## US9 (Membrane glycoprotein US9) in Human cytomegalovirus

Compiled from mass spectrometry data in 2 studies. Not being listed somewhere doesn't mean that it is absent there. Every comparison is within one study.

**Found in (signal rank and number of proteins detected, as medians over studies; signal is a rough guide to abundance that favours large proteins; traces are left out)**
  HFFF2 cells (Homo sapiens with Human betaherpesvirus 5); #3000 of 6800 (1 study)
  fibroblasts (Homo sapiens with Human betaherpesvirus 5); #3800 of 6900 (1 study)
  HFFF-TERT fibroblasts (Homo sapiens with Human betaherpesvirus 5); #4200 of 7800 (1 study)